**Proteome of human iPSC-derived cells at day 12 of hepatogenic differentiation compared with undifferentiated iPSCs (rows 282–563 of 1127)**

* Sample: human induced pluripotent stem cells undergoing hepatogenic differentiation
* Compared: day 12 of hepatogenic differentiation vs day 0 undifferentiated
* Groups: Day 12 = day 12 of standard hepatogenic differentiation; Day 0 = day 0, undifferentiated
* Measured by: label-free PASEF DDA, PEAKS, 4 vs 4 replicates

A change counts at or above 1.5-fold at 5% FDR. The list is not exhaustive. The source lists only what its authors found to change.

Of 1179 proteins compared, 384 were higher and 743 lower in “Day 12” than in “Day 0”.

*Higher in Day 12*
gene	protein id	protein	fold change	replicates agreeing
TMED7	Q9Y3B3	Transmembrane emp24 domain-containing protein 7	2.9×	4/4
TMED9	Q9BVK6	Transmembrane emp24 domain-containing protein 9	2.9×	4/4
TM9SF4	A0A0C4DFM1	Transmembrane 9 superfamily member	2.9×	4/4
TUBB6	Q9BUF5	Tubulin beta-6 chain	2.8×	4/4
EEA1	Q15075	Early endosome antigen 1	2.8×	4/4
MAPK3	L7RXH5	Mitogen-activated protein kinase	2.8×	4/4
SSR1	P43307	Translocon-associated protein subunit alpha	2.8×	4/4
FLOT2	Q14254	Flotillin-2	2.8×	4/4
SEC24A	O95486	Protein transport protein Sec24A	2.8×	4/4
ANXA5	P08758	Annexin A5	2.8×	4/4
FAH	P16930	Fumarylacetoacetase	2.8×	4/4
JUP	A0A024R1X8	Junction plakoglobin isoform CRA_a	2.7×	4/4
CALU	O43852	Calumenin	2.7×	4/4
NIPSNAP2	O75323	Protein NipSnap homolog 2	2.7×	4/4
ANXA11	Q6ICS0	Annexin	2.7×	4/4
CYB5R3	A0A024R4X0	NADH-cytochrome b5 reductase	2.7×	4/4
FBXO2	A0A286YF37	F-box only protein 2	2.7×	4/4
ATP6V0D1	F5GYQ1	V-type proton ATPase subunit	2.7×	4/4
DECR1	A0A024R9D7	2 4-dienoyl CoA reductase 1 mitochondrial isoform CRA_b	2.7×	4/4
SLC35B2	Q8TB61	Adenosine 3'-phospho 5'-phosphosulfate transporter 1	2.7×	4/4
GLRX5	Q86SX6	Glutaredoxin-related protein 5, mitochondrial	2.7×	4/4
UGDH	O60701	UDP-glucose 6-dehydrogenase	2.6×	4/4
SBDS	Q9Y3A5	Ribosome maturation protein SBDS	2.6×	4/4
PXDN	Q92626	Peroxidasin homolog	2.6×	4/4
PLS3	P13797	Plastin-3	2.6×	4/4
LMNA	P02545	Prelamin-A/C	2.6×	4/4
F11R	Q9Y624	Junctional adhesion molecule A	2.5×	4/4
CAPNS1	P04632	Calpain small subunit 1	2.5×	4/4
PGLS	O95336	6-phosphogluconolactonase	2.5×	4/4
GRHPR	Q9UBQ7	Glyoxylate reductase/hydroxypyruvate reductase	2.5×	4/4
AP1M1	A0A024R7K8	Adaptor-related protein complex 1 mu 1 subunit isoform CRA_a	2.5×	4/4
B7Z481	B7Z481	cDNA FLJ54018 highly similar to PDZ and LIM domain protein 5	2.5×	4/4
NSF	P46459	Vesicle-fusing ATPase	2.5×	4/4
ARMT1	Q9H993	Damage-control phosphatase ARMT1	2.5×	4/4
COPG1	Q9Y678	Coatomer subunit gamma-1	2.5×	4/4
ECI2	O75521	Enoyl-CoA delta isomerase 2	2.5×	4/4
ARRB1	P49407	Beta-arrestin-1	2.5×	4/4
FLNB	O75369	Filamin-B	2.4×	4/4
AKR7A2	O43488	Aflatoxin B1 aldehyde reductase member 2	2.4×	4/4
ABHD10	Q9NUJ1	Palmitoyl-protein thioesterase ABHD10, mitochondrial	2.4×	4/4
RCN1	Q15293	Reticulocalbin-1	2.4×	4/4
ACTR1A	P61163	Alpha-centractin	2.4×	4/4
MPST	P25325	3-mercaptopyruvate sulfurtransferase	2.4×	4/4
MAPKAPK2	P49137	MAP kinase-activated protein kinase 2	2.4×	4/4
PGM1	P36871	Phosphoglucomutase-1	2.4×	4/4
MACROH2A1	O75367	Core histone macro-H2A.1	2.4×	4/4
SEC22B	O75396	Vesicle-trafficking protein SEC22b	2.4×	4/4
SCP2	P22307	Sterol carrier protein 2	2.4×	4/4
PDXDC1	Q6P996	Pyridoxal-dependent decarboxylase domain-containing protein 1	2.4×	4/4
PDXK	O00764	Pyridoxal kinase	2.4×	4/4
ARF6	P62330	ADP-ribosylation factor 6	2.4×	4/4
TECR	Q9NZ01	Very-long-chain enoyl-CoA reductase	2.4×	4/4
ARAP1	Q96P48	Arf-GAP with Rho-GAP domain, ANK repeat and PH domain-containing protein 1	2.4×	4/4
MYH9	P35579	Myosin-9	2.3×	4/4
ECHS1	A0A384MDW7	Enoyl Coenzyme A hydratase short chain 1 mitochondrial	2.3×	4/4
CSTB	Q76LA1	CSTB protein	2.3×	4/4
MVD	P53602	Diphosphomevalonate decarboxylase	2.3×	4/4
QDPR	P09417	Dihydropteridine reductase	2.3×	4/4
NIT2	Q9NQR4	Omega-amidase NIT2	2.3×	4/4
SOD2	P04179	Superoxide dismutase [Mn], mitochondrial	2.3×	4/4
GOLM1	Q8NBJ4	Golgi membrane protein 1	2.3×	4/4
CTSV	O60911	Cathepsin L2	2.3×	4/4
BET1L	Q9NYM9	BET1-like protein	2.3×	3/3
SEPTIN2	Q15019	Septin-2	2.3×	4/4
GALK1	P51570	Galactokinase	2.3×	4/4
TPM4	P67936	Tropomyosin alpha-4 chain	2.2×	4/4
RTCA	O00442	RNA 3'-terminal phosphate cyclase	2.2×	4/4
GFPT1	Q06210	Glutamine--fructose-6-phosphate aminotransferase [isomerizing] 1	2.2×	4/4
MAP2K2	P36507	Dual specificity mitogen-activated protein kinase kinase 2	2.2×	4/4
HADHA	P40939	Trifunctional enzyme subunit alpha, mitochondrial	2.2×	4/4
ARF4	P18085	ADP-ribosylation factor 4	2.2×	4/4
CYB5A	P00167	Cytochrome b5	2.2×	4/4
GOLGA2	A0A2Q2TH77	Golgin subfamily A member 2	2.2×	4/4
STX7	O15400	Syntaxin-7	2.2×	4/4
PGRMC2	O15173	Membrane-associated progesterone receptor component 2	2.2×	4/4
SLC25A24	Q6NUK1	Mitochondrial adenyl nucleotide antiporter SLC25A24	2.2×	4/4
MTCH2	Q9Y6C9	Mitochondrial carrier homolog 2	2.2×	4/4
MYDGF	Q969H8	Myeloid-derived growth factor	2.2×	4/4
TAGLN	Q01995	Transgelin	2.2×	4/4
RRBP1	A7BI36	p180/ribosome receptor	2.2×	4/4
SAR1B	Q9Y6B6	Small COPII coat GTPase SAR1B	2.2×	4/4
NUCB1	Q02818	Nucleobindin-1	2.2×	4/4
RAP1GDS1	P52306	Rap1 GTPase-GDP dissociation stimulator 1	2.2×	4/4
PRDX4	Q13162	Peroxiredoxin-4	2.1×	4/4
RAB5B	P61020	Ras-related protein Rab-5B	2.1×	4/4
ROCK1	D9ZGF8	Rho-associated protein kinase	2.1×	4/4
PRRC1	Q96M27	Protein PRRC1	2.1×	4/4
AP3S1	Q92572	AP-3 complex subunit sigma-1	2.1×	4/4
HSPA5	P11021	Endoplasmic reticulum chaperone BiP	2.1×	4/4
IGF2R	P11717	Cation-independent mannose-6-phosphate receptor	2.1×	4/4
GALNT2	Q10471	Polypeptide N-acetylgalactosaminyltransferase 2	2.1×	4/4
PICALM	Q13492	Phosphatidylinositol-binding clathrin assembly protein	2.1×	4/4
SLC39A14	A0A0S2Z5C8	Solute carrier family 39 member 14 isoform 4	2.1×	4/4
PRKAR2A	A0A0S2Z472	Protein kinase cAMP-dependent regulatory type II alpha isoform 1	2.1×	4/4
LRPAP1	P30533	Alpha-2-macroglobulin receptor-associated protein	2.1×	4/4
SUCLG1	Q6IAL5	Succinate--CoA ligase	2.1×	4/4
CAP1	D3DPU2	Adenylyl cyclase-associated protein	2.1×	4/4
NPTN	Q9Y639	Neuroplastin	2.1×	4/4
IQGAP2	A0A024RAJ8	IQ motif containing GTPase activating protein 2 isoform CRA_b	2.1×	4/4
CPNE1	Q99829	Copine-1	2.1×	4/4
DNPH1	H0Y8X4	2'-deoxynucleoside 5'-phosphate N-hydrolase 1	2.1×	4/4
GNB4	Q9HAV0	Guanine nucleotide-binding protein subunit beta-4	2.1×	4/4
ERO1A	Q96HE7	ERO1-like protein alpha	2.1×	4/4
MARCKS	P29966	Myristoylated alanine-rich C-kinase substrate	2×	4/4
SEC24C	A0A024QZM6	SEC24 related gene family member C (S. cerevisiae) isoform CRA_a	2×	4/4
B4E1U9	B4E1U9	cDNA FLJ54776 highly similar to Cell division control protein 42 homolog	2×	4/4
COPA	P53621	Coatomer subunit alpha	2×	4/4
RHOG	P84095	Rho-related GTP-binding protein RhoG	2×	4/4
OSBP	P22059	Oxysterol-binding protein 1	2×	4/4
CPOX	P36551	Oxygen-dependent coproporphyrinogen-III oxidase, mitochondrial	2×	4/4
ACBD3	Q9H3P7	Golgi resident protein GCP60	2×	4/4
VPS35	Q96QK1	Vacuolar protein sorting-associated protein 35	2×	4/4
FKBP10	A0A024R1W3	Peptidylprolyl isomerase	2×	4/4
ISOC1	Q96CN7	Isochorismatase domain-containing protein 1	2×	4/4
PSMD9	J3KN29	26S proteasome non-ATPase regulatory subunit 9	2×	4/4
CDK2	A0A024RB77	Cyclin-dependent kinase 2 isoform CRA_b	2×	4/4
PLIN3	O60664	Perilipin-3	2×	4/4
MAPK1	P28482	Mitogen-activated protein kinase 1	2×	4/4
PRCP	P42785	Lysosomal Pro-X carboxypeptidase	2×	4/4
HADHB	P55084	Trifunctional enzyme subunit beta, mitochondrial	2×	4/4
DHCR7	A0A1Y1B909	7-dehydrocholesterol reductase	2×	4/4
NAPG	Q6FHY4	N-ethylmaleimide-sensitive factor attachment protein gamma isoform CRA_b	2×	4/4
TP53I3	Q53FA7	Quinone oxidoreductase PIG3	2×	4/4
COPE	O14579	Coatomer subunit epsilon	2×	4/4
HMOX2	P30519	Heme oxygenase 2	2×	4/4
VPS26B	A0A024R3L9	Vacuolar protein sorting 26 homolog B (Yeast) isoform CRA_a	2×	4/4
PLD3	A0A024R0Q4	Phospholipase D family member 3 isoform CRA_b	2×	4/4
AP2A2	O94973	AP-2 complex subunit alpha-2	1.9×	4/4
SEC24D	O94855	Protein transport protein Sec24D	1.9×	4/4
LETM1	O95202	Mitochondrial proton/calcium exchanger protein	1.9×	4/4
PEG10	A0A087WX23	Retrotransposon-derived protein PEG10	1.9×	4/4
AP2S1	P53680	AP-2 complex subunit sigma	1.9×	4/4
ARPC1B	A4D275	Actin-related protein 2/3 complex subunit	1.9×	4/4
CGN	B9EK46	Cingulin	1.9×	4/4
MYO1B	E9PDF6	Unconventional myosin-Ib	1.9×	4/4
CALR	P27797	Calreticulin	1.9×	4/4
RER1	Q5T094	Protein RER1	1.9×	4/4
KPNA3	A0A024RDV7	Importin subunit alpha	1.9×	4/4
MBOAT7	Q96N66	Membrane-bound acylglycerophosphatidylinositol O-acyltransferase MBOAT7	1.9×	4/4
UFL1	O94874	E3 UFM1-protein ligase 1	1.9×	4/4
A8KA83	A8KA83	Epididymis secretory sperm binding protein	1.9×	4/4

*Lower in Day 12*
gene name	accession	name	fold change	replicates agreeing
RBM4	Q9BWF3	RNA-binding protein 4	3.4×	4/4
RSL1D1	O76021	Ribosomal L1 domain-containing protein 1	3.4×	4/4
RUVBL1	B5BUB1	RuvB-like helicase	3.4×	4/4
ITM2C	Q9NQX7	Integral membrane protein 2C	3.4×	4/4
PRPS1	P60891	Ribose-phosphate pyrophosphokinase 1	3.3×	4/4
EBNA1BP2	Q99848	Probable rRNA-processing protein EBP2	3.3×	4/4
TTLL12	A0A024R4U3	Tubulin tyrosine ligase-like family member 12 isoform CRA_a	3.3×	4/4
PA2G4	Q9UQ80	Proliferation-associated protein 2G4	3.3×	4/4
SMN1	Q16637	Survival motor neuron protein	3.3×	4/4
LIN28A	Q9H9Z2	Protein lin-28 homolog A	3.3×	4/4
CNN2	B4DDF4	Calponin	3.3×	4/4
FEN1	P39748	Flap endonuclease 1	3.3×	4/4
CEBPZ	Q03701	CCAAT/enhancer-binding protein zeta	3.3×	4/4
CAPRIN1	Q14444	Caprin-1	3.3×	4/4
DRG1	Q9Y295	Developmentally-regulated GTP-binding protein 1	3.3×	4/4
USP10	Q14694	Ubiquitin carboxyl-terminal hydrolase 10	3.2×	4/4
SF3A1	A0A024R1K8	Splicing factor 3a subunit 1 120kDa isoform CRA_a	3.2×	4/4
NUDC	Q9Y266	Nuclear migration protein nudC	3.2×	4/4
POU2F1	A0A0P0GE07	POU domain protein	3.2×	4/4
HSPH1	A0A024RDQ0	Heat shock 105kDa/110kDa protein 1 isoform CRA_a	3.2×	4/4
E5KMT6	E5KMT6	tRNA pseudouridine synthase	3.2×	4/4
FARSA	Q9Y285	Phenylalanine--tRNA ligase alpha subunit	3.2×	4/4
MARCKSL1	P49006	MARCKS-related protein	3.2×	4/4
B4DY32	B4DY32	cDNA FLJ51387 highly similar to Asparagine synthetase (glutamine-hydrolyzing)	3.2×	4/4
DDX6	P26196	Probable ATP-dependent RNA helicase DDX6	3.2×	4/4
ZC3HAV1	Q7Z2W4	Zinc finger CCCH-type antiviral protein 1	3.2×	4/4
RRP9	O43818	U3 small nucleolar RNA-interacting protein 2	3.2×	4/4
SLC29A1	Q99808	Equilibrative nucleoside transporter 1	3.1×	4/4
DNAJA1	P31689	DnaJ homolog subfamily A member 1	3.1×	4/4
GTPBP1	O00178	GTP-binding protein 1	3.1×	4/4
EXOSC4	Q9NPD3	Exosome complex component RRP41	3.1×	4/4
RRS1	Q15050	Ribosome biogenesis regulatory protein homolog	3.1×	4/4
SAMHD1	Q9Y3Z3	Deoxynucleoside triphosphate triphosphohydrolase SAMHD1	3.1×	4/4
EXOSC2	Q13868	Exosome complex component RRP4	3.1×	4/4
MAT2A	P31153	S-adenosylmethionine synthase isoform type-2	3.1×	4/4
POLR2A	P24928	DNA-directed RNA polymerase II subunit RPB1	3.1×	4/4
ATIC	P31939	Bifunctional purine biosynthesis protein ATIC	3.1×	4/4
PABPN1	Q86U42	Polyadenylate-binding protein 2	3.1×	4/4
THYN1	A0A024R3M1	Thymocyte nuclear protein 1 isoform CRA_a	3×	4/4
PTPN12	Q05209	Tyrosine-protein phosphatase non-receptor type 12	3×	4/4
TCEA1	P23193	Transcription elongation factor A protein 1	3×	4/4
HMGB1	P09429	High mobility group protein B1	3×	4/4
MTREX	P42285	Exosome RNA helicase MTR4	3×	4/4
CDK1	P06493	Cyclin-dependent kinase 1	3×	4/4
PSMG1	O95456	Proteasome assembly chaperone 1	3×	4/4
NAA50	E7EQ69	N-alpha-acetyltransferase 50	3×	4/4
HNRNPAB	D6R9P3	Heterogeneous nuclear ribonucleoprotein A/B	3×	4/4
RPS24	A0A2R8YD14	40S ribosomal protein S24	3×	4/4
ACOT7	O00154	Cytosolic acyl coenzyme A thioester hydrolase	3×	4/4
SH3PXD2B	A1X283	SH3 and PX domain-containing protein 2B	3×	4/4
RUVBL2	Q9Y230	RuvB-like 2	3×	4/4
BUB3	O43684	Mitotic checkpoint protein BUB3	3×	4/4
LSM14A	Q8ND56	Protein LSM14 homolog A	2.9×	4/4
DHX36	Q9H2U1	ATP-dependent DNA/RNA helicase DHX36	2.9×	4/4
ARL2	P36404	ADP-ribosylation factor-like protein 2	2.9×	4/4
XPOT	O43592	Exportin-T	2.9×	4/4
ARMCX2	A0A024RCG7	Armadillo repeat containing X-linked 2 isoform CRA_a	2.9×	4/4
CKMT1A	P12532	Creatine kinase U-type, mitochondrial	2.9×	4/4
ABCE1	P61221	ATP-binding cassette sub-family E member 1	2.9×	4/4
PRMT5	O14744	Protein arginine N-methyltransferase 5	2.9×	4/4
NUDT15	Q9NV35	Nucleotide triphosphate diphosphatase NUDT15	2.9×	4/4
SMNDC1	O75940	Survival of motor neuron-related-splicing factor 30	2.9×	4/4
U2SURP	O15042	U2 snRNP-associated SURP motif-containing protein	2.9×	4/4
SMARCA4	A0A2R8Y4P4	Transcription activator BRG1	2.9×	4/4
WDR77	Q9BQA1	Methylosome protein WDR77	2.9×	4/4
SMARCE1	Q969G3	SWI/SNF-related matrix-associated actin-dependent regulator of chromatin subfamily E member 1	2.9×	4/4
TRIM28	Q13263	Transcription intermediary factor 1-beta	2.8×	4/4
DDX50	Q9BQ39	ATP-dependent RNA helicase DDX50	2.8×	4/4
CHERP	J3QK89	Calcium homeostasis endoplasmic reticulum protein	2.8×	4/4
TRIM71	Q2Q1W2	E3 ubiquitin-protein ligase TRIM71	2.8×	4/4
EIF4A1	P60842	Eukaryotic initiation factor 4A-I	2.8×	4/4
GLMN	Q92990	Glomulin	2.8×	4/4
BANF1	A0A024R5H0	Barrier to autointegration factor 1 isoform CRA_a	2.8×	4/4
DCPS	A0A384MTI8	Decapping enzyme scavenger	2.8×	4/4
LARP4	Q71RC2	La-related protein 4	2.8×	4/4
IPO7	O95373	Importin-7	2.8×	4/4
RANBP1	A0A140VK94	RAN binding protein 1 isoform CRA_g	2.8×	4/4
TTC1	Q99614	Tetratricopeptide repeat protein 1	2.8×	4/4
RPS21	Q8WVC2	40S ribosomal protein S21	2.8×	4/4
HMGA1	P17096	High mobility group protein HMG-I/HMG-Y	2.8×	4/4
AASS	Q9UDR5	Alpha-aminoadipic semialdehyde synthase, mitochondrial	2.8×	4/4
PIH1D1	Q9NWS0	PIH1 domain-containing protein 1	2.8×	4/4
HSP90AB1	P08238	Heat shock protein HSP 90-beta	2.8×	4/4
FTSJ3	Q8IY81	pre-rRNA 2'-O-ribose RNA methyltransferase FTSJ3	2.8×	4/4
SRM	P19623	Spermidine synthase	2.8×	4/4
ADSL	X5D8S6	Adenylosuccinate lyase	2.8×	4/4
NME1	P15531	Nucleoside diphosphate kinase A	2.7×	4/4
EFL1	Q7Z2Z2	Elongation factor-like GTPase 1	2.7×	4/4
BZW2	A0A024RA42	Basic leucine zipper and W2 domains 2 isoform CRA_a	2.7×	4/4
TNPO3	A0A024R794	Transportin 3 isoform CRA_b	2.7×	4/4
SMARCC1	Q92922	SWI/SNF complex subunit SMARCC1	2.7×	4/4
BRD4	O60885	Bromodomain-containing protein 4	2.7×	4/4
B4DHQ3	B4DHQ3	Phosphoserine aminotransferase	2.7×	4/4
NIF3L1	Q9GZT8	NIF3-like protein 1	2.7×	4/4
PYCR2	A0A0S2Z5U6	Pyrroline-5-carboxylate reductase	2.7×	4/4
VARS1	P26640	Valine--tRNA ligase	2.7×	4/4
DDX42	Q86XP3	ATP-dependent RNA helicase DDX42	2.7×	4/4
SMC1A	Q14683	Structural maintenance of chromosomes protein 1A	2.7×	4/4
IMPDH2	P12268	Inosine-5'-monophosphate dehydrogenase 2	2.6×	4/4
CSE1L	P55060	Exportin-2	2.6×	4/4
NTMT1	Q9BV86	N-terminal Xaa-Pro-Lys N-methyltransferase 1	2.6×	4/4
B0AZQ4	B0AZQ4	Structural maintenance of chromosomes protein	2.6×	4/4
IK	Q13123	Protein Red	2.6×	4/4
MAK16	Q9BXY0	Protein MAK16 homolog	2.6×	4/4
RBM17	Q5W009	RNA binding motif protein 17 isoform CRA_a	2.6×	4/4
POLDIP3	Q9BY77	Polymerase delta-interacting protein 3	2.6×	4/4
RBM39	Q14498	RNA-binding protein 39	2.6×	4/4
CD9	A0A2R8Y478	Tetraspanin	2.6×	4/4
GTF2F1	P35269	General transcription factor IIF subunit 1	2.6×	4/4
LRRC40	Q9H9A6	Leucine-rich repeat-containing protein 40	2.6×	4/4
CBS	P35520	Cystathionine beta-synthase	2.6×	4/4
POLR2E	P19388	DNA-directed RNA polymerases I, II, and III subunit RPABC1	2.6×	4/4
RAD21	A0A024R9J0	RAD21 homolog (S. pombe) isoform CRA_a	2.6×	4/4
DNAJC7	Q99615	DnaJ homolog subfamily C member 7	2.6×	3/3
NAA10	P41227	N-alpha-acetyltransferase 10	2.6×	4/4
TRMT10C	Q7L0Y3	tRNA methyltransferase 10 homolog C	2.6×	4/4
NCL	A0A024R4A0	Nucleolin isoform CRA_b	2.6×	4/4
RTN3	A0A024R5C4	Reticulon	2.6×	4/4
FDFT1	Q6IAX1	FDFT1 protein	2.6×	4/4
PRRC2C	E7EPN9	Protein PRRC2C	2.6×	4/4
NUP153	P49790	Nuclear pore complex protein Nup153	2.6×	4/4
USP39	Q53GS9	Ubiquitin carboxyl-terminal hydrolase 39	2.5×	4/4
ZC3H18	E7ERS3	Zinc finger CCCH domain-containing protein 18	2.5×	4/4
CENPV	Q7Z7K6	Centromere protein V	2.5×	4/4
CCT2	P78371	T-complex protein 1 subunit beta	2.5×	4/4
DNAJA2	O60884	DnaJ homolog subfamily A member 2	2.5×	4/4
SUPT5H	O00267	Transcription elongation factor SPT5	2.5×	4/4
RHEB	A0A090N900	Ras homolog enriched in brain	2.5×	4/4
RPS11	P62280	Small ribosomal subunit protein uS17	2.5×	4/4
GJA1	P17302	Gap junction alpha-1 protein	2.5×	4/4
EIF4A3	P38919	Eukaryotic initiation factor 4A-III	2.5×	4/4
TRIM24	O15164	Transcription intermediary factor 1-alpha	2.5×	4/4
PLRG1	O43660	Pleiotropic regulator 1	2.5×	4/4
CSNK2A1	E7EU96	Casein kinase II subunit alpha	2.5×	4/4
EIF1AX	P47813	Eukaryotic translation initiation factor 1A, X-chromosomal	2.5×	4/4
FARSB	Q9BR63	FARSB protein	2.5×	4/4
RBM12	Q9NTZ6	RNA-binding protein 12	2.5×	4/4
NUP155	O75694	Nuclear pore complex protein Nup155	2.5×	4/4
RAB13	Q504R6	RAB13 protein	2.5×	4/4
SAFB	Q15424	Scaffold attachment factor B1	2.5×	4/4
STAU1	O95793	Double-stranded RNA-binding protein Staufen homolog 1	2.5×	4/4